## park7 (protein deglycase), Salmo salar [A0A1S3LC77]

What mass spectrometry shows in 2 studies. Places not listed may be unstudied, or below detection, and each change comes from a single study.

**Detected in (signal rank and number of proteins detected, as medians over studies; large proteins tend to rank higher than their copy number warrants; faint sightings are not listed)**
  foodcrust	no. 25 of 190 (1 study)
  optic tectum	no. 810 of 9400 (1 study)
  medulla oblongata	no. 860 of 9100 (1 study)
  cerebellum	no. 1000 of 9300 (1 study)
  telencephalon	no. 1300 of 9700 (1 study)
  pituitary gland	no. 1300 of 9400 (1 study)